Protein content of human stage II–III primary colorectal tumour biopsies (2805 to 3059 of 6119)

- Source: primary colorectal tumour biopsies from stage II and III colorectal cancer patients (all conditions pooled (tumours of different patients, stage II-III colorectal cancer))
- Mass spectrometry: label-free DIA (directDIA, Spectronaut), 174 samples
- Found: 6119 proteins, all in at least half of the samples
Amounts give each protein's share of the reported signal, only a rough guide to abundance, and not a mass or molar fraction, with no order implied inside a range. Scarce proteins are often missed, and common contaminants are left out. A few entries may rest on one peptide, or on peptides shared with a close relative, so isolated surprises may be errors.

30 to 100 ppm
symbol	description
AAAS	Aladin
AARS2	Alanine--tRNA ligase, mitochondrial
ABI1	Abl interactor 1
ACSS1	Acetyl-coenzyme A synthetase 2-like, mitochondrial
ACSS2	Acetyl-coenzyme A synthetase, cytoplasmic
ADD3	Gamma-adducin
AGA	N(4)-(beta-N-acetylglucosaminyl)-L-asparaginase
AKR7A2	Aflatoxin B1 aldehyde reductase member 2
ALDH16A1	Aldehyde dehydrogenase family 16 member A1
ALDOB	Fructose-bisphosphate aldolase B
ANGPTL2	Angiopoietin-related protein 2
ANK3	Ankyrin-3
APOD	Apolipoprotein D
APOM	Apolipoprotein M
APP	Amyloid-beta precursor protein
APPL1	DCC-interacting protein 13-alpha
ARFGEF1	Brefeldin A-inhibited guanine nucleotide-exchange protein 1
ARFGEF3	Brefeldin A-inhibited guanine nucleotide-exchange protein 3
ARHGAP12	Rho GTPase-activating protein 12
ARL6IP1	ADP-ribosylation factor-like protein 6-interacting protein 1
ASNS	Asparagine synthetase [glutamine-hydrolyzing]
ASPN	Asporin
ATP6V1F	V-type proton ATPase subunit F
ATP8B1	Phospholipid-transporting ATPase IC
AUH	Methylglutaconyl-CoA hydratase, mitochondrial
AZGP1	Zinc-alpha-2-glycoprotein
BCCIP	BRCA2 and CDKN1A-interacting protein
BCKDHA	2-oxoisovalerate dehydrogenase subunit alpha, mitochondrial
BIN3	Bridging integrator 3
BPGM	Bisphosphoglycerate mutase
BST1	ADP-ribosyl cyclase/cyclic ADP-ribose hydrolase 2
C11orf98	Uncharacterized protein C11orf98
C5	Complement C5
CAB39	Calcium-binding protein 39
CASP1	Caspase-1
CASP8	Caspase-8
CCDC88C	Protein Daple
CDC40	Pre-mRNA-processing factor 17
CDC73	Parafibromin
CDCP1	CUB domain-containing protein 1
CDK5	Cyclin-dependent kinase 5
CEMIP2	Cell surface hyaluronidase CEMIP2
CHCHD2P9/CHCHD2	Putative coiled-coil-helix-coiled-coil-helix domain-containing protein CHCHD2P9, mitochondrial
CLPP	ATP-dependent Clp protease proteolytic subunit, mitochondrial
CLTB	Clathrin light chain B
COPS8	COP9 signalosome complex subunit 8
CORO1C	Coronin-1C
CORO2A	Coronin-2A
CORO7	Coronin-7
CPSF1	Cleavage and polyadenylation specificity factor subunit 1
CRAT	Carnitine O-acetyltransferase
CRYBG1	Beta/gamma crystallin domain-containing protein 1
CSTF2T	Cleavage stimulation factor subunit 2 tau variant
CUBN	Cubilin
CYC1	Cytochrome c1, heme protein, mitochondrial
CYP27A1	Sterol 26-hydroxylase, mitochondrial
CYP2S1	Cytochrome P450 2S1
DBT	Lipoamide acyltransferase component of branched-chain alpha-keto acid dehydrogenase complex, mitochondrial
DDI2	Protein DDI1 homolog 2
DGKA	Diacylglycerol kinase alpha
DHX16	Pre-mRNA-splicing factor ATP-dependent RNA helicase DHX16
DNAJB11	DnaJ homolog subfamily B member 11
DNMT1	DNA (cytosine-5)-methyltransferase 1
DNTTIP2	Deoxynucleotidyltransferase terminal-interacting protein 2
DOP1B	Protein DOP1B
DPYSL4	Dihydropyrimidinase-related protein 4
DYNC1I1	Cytoplasmic dynein 1 intermediate chain 1
EFEMP1	EGF-containing fibulin-like extracellular matrix protein 1
EIF1AX	Eukaryotic translation initiation factor 1A, X-chromosomal
EIF2A	Eukaryotic translation initiation factor 2A
EIF3L	Eukaryotic translation initiation factor 3 subunit L
ELAC2	Zinc phosphodiesterase ELAC protein 2
ELAPOR1	Endosome/lysosome-associated apoptosis and autophagy regulator 1
ENDOD1	Endonuclease domain-containing 1 protein
ENGASE	Cytosolic endo-beta-N-acetylglucosaminidase
ENY2	Transcription and mRNA export factor ENY2
EP300	Histone acetyltransferase p300
EPHX2	Bifunctional epoxide hydrolase 2
EPS8L2	Epidermal growth factor receptor kinase substrate 8-like protein 2
ERAP2	Endoplasmic reticulum aminopeptidase 2
EXOC2	Exocyst complex component 2
F9	Coagulation factor IX
FA2H	Fatty acid 2-hydroxylase
FAM114A1	Protein NOXP20
FAM98A	Protein FAM98A
FBLN2	Fibulin-2
FCSK	L-fucose kinase
FKBP15	FK506-binding protein 15
FKBP9	Peptidyl-prolyl cis-trans isomerase FKBP9
FTO	Alpha-ketoglutarate-dependent dioxygenase FTO
GALC	Galactocerebrosidase
GALNT1	Polypeptide N-acetylgalactosaminyltransferase 1
GATD3	Glutamine amidotransferase-like class 1 domain-containing protein 3, mitochondrial
GLMN	Glomulin
GMFG	Glia maturation factor gamma
GPN1	GPN-loop GTPase 1
GPR108	Protein GPR108
GPR180	Integral membrane protein GPR180
GSDMB	Gasdermin-B
GUF1	Translation factor GUF1, mitochondrial
GYS1	Glycogen [starch] synthase, muscle
HEATR3	HEAT repeat-containing protein 3
HIP1	Huntingtin-interacting protein 1
HMOX2	Heme oxygenase 2
HS2ST1	Heparan sulfate 2-O-sulfotransferase 1
HSPA14	Heat shock 70 kDa protein 14
ICAM1	Intercellular adhesion molecule 1
IGHG4	Immunoglobulin heavy constant gamma 4
INPP1	Inositol polyphosphate 1-phosphatase
ISYNA1	Inositol-3-phosphate synthase 1
ITIH1	Inter-alpha-trypsin inhibitor heavy chain H1
ITIH2	Inter-alpha-trypsin inhibitor heavy chain H2
ITLN1	Intelectin-1
JPH2	Junctophilin-2
KIAA0319L	Dyslexia-associated protein KIAA0319-like protein
KRT7	Keratin, type II cytoskeletal 7
LAMB3	Laminin subunit beta-3
LLGL1	Lethal(2) giant larvae protein homolog 1
LPGAT1	Acyl-CoA:lysophosphatidylglycerol acyltransferase 1
LSG1	Large subunit GTPase 1 homolog
LSM14B	Protein LSM14 homolog B
LTBP2	Latent-transforming growth factor beta-binding protein 2
MAD2L1	Mitotic spindle assembly checkpoint protein MAD2A
MAGT1	Dolichyl-diphosphooligosaccharide--protein glycosyltransferase subunit MAGT1
MAK16	Protein MAK16 homolog
MAN2B1	Lysosomal alpha-mannosidase
MANSC1	MANSC domain-containing protein 1
MAP1S	Microtubule-associated protein 1S
MAP2K6	Dual specificity mitogen-activated protein kinase kinase 6
MAP3K4	Mitogen-activated protein kinase kinase kinase 4
MAPK3	Mitogen-activated protein kinase 3
MARS2	Methionine--tRNA ligase, mitochondrial
MBNL1	Muscleblind-like protein 1
METAP2	Methionine aminopeptidase 2
MIA2	Melanoma inhibitory activity protein 2
MISP	Mitotic interactor and substrate of PLK1
MMRN2	Multimerin-2
MOV10	Helicase MOV-10
MRPL13	Large ribosomal subunit protein uL13m
MRPL15	Large ribosomal subunit protein uL15m
MRPL17	Large ribosomal subunit protein bL17m
MRPL22	Large ribosomal subunit protein uL22m
MRPL24	Large ribosomal subunit protein uL24m
MRPL44	Large ribosomal subunit protein mL44
NAXD	ATP-dependent (S)-NAD(P)H-hydrate dehydratase
NCALD	Neurocalcin-delta
NCF2	Neutrophil cytosol factor 2
NDRG3	Protein NDRG3
NDUFAF2	NADH dehydrogenase [ubiquinone] 1 alpha subcomplex assembly factor 2
NDUFAF7	Protein arginine methyltransferase NDUFAF7, mitochondrial
NDUFB4	NADH dehydrogenase [ubiquinone] 1 beta subcomplex subunit 4
NDUFS5	NADH dehydrogenase [ubiquinone] iron-sulfur protein 5
NDUFS7	NADH dehydrogenase [ubiquinone] iron-sulfur protein 7, mitochondrial
NID2	Nidogen-2
NIFK	MKI67 FHA domain-interacting nucleolar phosphoprotein
NLN	Neurolysin, mitochondrial
NOC4L	Nucleolar complex protein 4 homolog
NPC1	NPC intracellular cholesterol transporter 1
NPEPL1	Probable aminopeptidase NPEPL1
NUDCD2	NudC domain-containing protein 2
NUP50	Nuclear pore complex protein Nup50
OGN	Mimecan
OSBPL9	Oxysterol-binding protein-related protein 9
OSGEP	tRNA N6-adenosine threonylcarbamoyltransferase
OTULINL	Inactive ubiquitin thioesterase OTULINL
PAIP1	Polyadenylate-binding protein-interacting protein 1
PARP9	Protein mono-ADP-ribosyltransferase PARP9
PCDH1	Protocadherin-1
PCOLCE	Procollagen C-endopeptidase enhancer 1
PEA15	Astrocytic phosphoprotein PEA-15
PES1	Pescadillo homolog
PFDN5	Prefoldin subunit 5
PIH1D1	PIH1 domain-containing protein 1
PIP4P1	Type 1 phosphatidylinositol 4,5-bisphosphate 4-phosphatase
PITPNB	Phosphatidylinositol transfer protein beta isoform
PLOD3	Multifunctional procollagen lysine hydroxylase and glycosyltransferase LH3
PNO1	RNA-binding protein PNO1
POGLUT1	Protein O-glucosyltransferase 1
PPP1R12A	Protein phosphatase 1 regulatory subunit 12A
PSMG3	Proteasome assembly chaperone 3
PTK6	Protein-tyrosine kinase 6
Q6ZSR9	Uncharacterized protein FLJ45252
QSOX2	Sulfhydryl oxidase 2
RAB23	Ras-related protein Rab-23
RAF1	RAF proto-oncogene serine/threonine-protein kinase
RAP1GDS1	Rap1 GTPase-GDP dissociation stimulator 1
RAP2B	Ras-related protein Rap-2b
RAP2C	Ras-related protein Rap-2c
RB1	Retinoblastoma-associated protein
RBM42	RNA-binding protein 42
RHOG	Rho-related GTP-binding protein RhoG
RPIA	Ribose-5-phosphate isomerase
RPL7L1	Ribosomal protein uL30-like
RPS26	Small ribosomal subunit protein eS26
RRAS	Ras-related protein R-Ras
RTF2	Replication termination factor 2
SCD	Stearoyl-CoA desaturase
SCFD1	Sec1 family domain-containing protein 1
SDF2L1	Stromal cell-derived factor 2-like protein 1
SEC23IP	SEC23-interacting protein
SFXN2	Sideroflexin-2
SH3PXD2B	SH3 and PX domain-containing protein 2B
SHTN1	Shootin-1
SKIC3	Superkiller complex protein 3
SMARCE1	SWI/SNF-related matrix-associated actin-dependent regulator of chromatin subfamily E member 1
SMC4	Structural maintenance of chromosomes protein 4
SMPD2	Sphingomyelin phosphodiesterase 2
SNRPC	U1 small nuclear ribonucleoprotein C
SNTB1	Beta-1-syntrophin
SPAG1	Sperm-associated antigen 1
STAG1	Cohesin subunit SA-1
STAG2	Cohesin subunit SA-2
STK38L	Serine/threonine-protein kinase 38-like
STRIP1	Striatin-interacting protein 1
SUDS3	Sin3 histone deacetylase corepressor complex component SDS3
SULT1B1	Sulfotransferase 1B1
SUMO1	Small ubiquitin-related modifier 1
TAS2R10	Taste receptor type 2 member 10
TBC1D1	TBC1 domain family member 1
TBC1D4	TBC1 domain family member 4
TGFBRAP1	Transforming growth factor-beta receptor-associated protein 1
THOC1	THO complex subunit 1
TM9SF1	Transmembrane 9 superfamily member 1
TMEM126A	Transmembrane protein 126A
TMEM167A	Protein kish-A
TMEM205	Transmembrane protein 205
TOE1	Target of EGR1 protein 1
TOM1L1	TOM1-like protein 1
TOMM5	Mitochondrial import receptor subunit TOM5 homolog
TOP2A	DNA topoisomerase 2-alpha
TOR1AIP2	Torsin-1A-interacting protein 2
TOR1B	Torsin-1B
TRABD	TraB domain-containing protein
TRIM16	Tripartite motif-containing protein 16
TRIP13	Pachytene checkpoint protein 2 homolog
TRIP4	Activating signal cointegrator 1
TRRAP	Transformation/transcription domain-associated protein
TTC1	Tetratricopeptide repeat protein 1
UBE3C	Ubiquitin-protein ligase E3C
UBE4A	Ubiquitin conjugation factor E4 A
UBFD1	Ubiquitin domain-containing protein UBFD1
UBXN1	UBX domain-containing protein 1
UCHL5	Ubiquitin carboxyl-terminal hydrolase isozyme L5
UFSP2	Ufm1-specific protease 2
VKORC1L1	Vitamin K epoxide reductase complex subunit 1-like protein 1
VPS11	Vacuolar protein sorting-associated protein 11 homolog
VPS25	Vacuolar protein-sorting-associated protein 25
WAC	WW domain-containing adapter protein with coiled-coil
WASF2	Actin-binding protein WASF2
WASHC4	WASH complex subunit 4
WDFY1	WD repeat and FYVE domain-containing protein 1
WDR33	pre-mRNA 3' end processing protein WDR33
WDR44	WD repeat-containing protein 44
WDR82	WD repeat-containing protein 82
ZNF706	Zinc finger protein 706